Title: COL6A1 – Collagen type VI alpha 1 chain in Sus scrofa

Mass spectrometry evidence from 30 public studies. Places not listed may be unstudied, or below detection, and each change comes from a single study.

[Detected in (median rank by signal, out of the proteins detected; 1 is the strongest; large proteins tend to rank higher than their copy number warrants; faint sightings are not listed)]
- small intestine submucosa | no. 5 of 1300 (1 study)
- breast | no. 14 of 2200 (1 study)
- lung | no. 35 of 6100 (1 study)
- artery | no. 22 of 2100 (1 study)
- vocal fold | no. 39 of 1600 (1 study)
- longissimus dorsi muscle | no. 78 of 5100 (1 study)
- endometrium | no. 140 of 5100 (1 study)
- granulosa cells | no. 140 of 3100 (1 study)
- heart | no. 180 of 2400 (1 study)
- cartilage | no. 30 of 54 (1 study)
- pancreas | no. 340 of 6500 (2 studies, 200 to 480)
- heart | no. 160 of 1400 (1 study)
- kidney | no. 270 of 3300 (1 study)
- articular cartilage | no. 120 of 520 (1 study)
- fermented sausage (Sus scrofa with Lactococcus lactis) | no. 230 of 1900 (1 study)
- heart left ventricle | no. 360 of 3500 (1 study)
- cerebrospinal fluid | no. 170 of 740 (1 study)
- lung | no. 330 of 2800 (2 studies, 42 to 620)
- skeletal muscle | no. 370 of 3000 (1 study)
- right atrium | no. 550 of 5200 (1 study)
- left atrium | no. 560 of 5200 (1 study)
- anterior pituitary cells | no. 740 of 6400 (1 study)
- blood plasma | no. 330 of 1000 (1 study)
- left ventricle | no. 730 of 5000 (1 study)
- right ventricle | no. 830 of 5000 (1 study)
- liver | no. 850 of 3700 (2 studies, 560 to 1100)
- stomach fundus | no. 710 of 2400 (1 study)
- glomerulus | no. 780 of 1400 (1 study)
- jejunum (Sus scrofa domesticus with Porcine epidemic diarrhea virus) | no. 750 of 1300 (1 study)
- jejunum | no. 780 of 1300 (1 study)
- stomach pylorus | no. 1900 of 3000 (1 study)
- caudate nucleus | no. 2800 of 5100 (1 study)

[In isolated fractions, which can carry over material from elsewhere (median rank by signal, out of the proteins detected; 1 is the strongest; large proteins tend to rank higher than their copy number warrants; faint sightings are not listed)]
- small intestine, decellularized extracellular matrix | no. 1 of 730 (1 study)
- stomach, decellularized extracellular matrix | no. 1 of 660 (1 study)
- breast, decellularized extracellular matrix | no. 4 of 1300 (1 study)
- small intestine, extracellular matrix | no. 4 of 700 (1 study)
- heart, extracellular matrix | no. 6 of 530 (1 study)
- adrenal cortex, extracellular matrix | no. 4 of 72 (1 study)
- artery, decellularized extracellular matrix | no. 25 of 2400 (1 study)
- esophagus, decellularized extracellular matrix | no. 7 of 93 (1 study)
- stomach, extracellular matrix | no. 19 of 560 (1 study)

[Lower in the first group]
- 6 months vs 0 months old, large-body Lijiang pigs, in longissimus dorsi muscle of large-body Lijiang pigs: 1.7-fold (n=3)
- 6 months vs 0 months old, small-body Lijiang pigs, in longissimus dorsi muscle of small-body Lijiang pigs: 2.3-fold (n=3)
- endpoint after lavage and harmful ventilation vs before injury, in lung biopsies of anaesthetised Yorkshire pigs: 5.7-fold (n=2)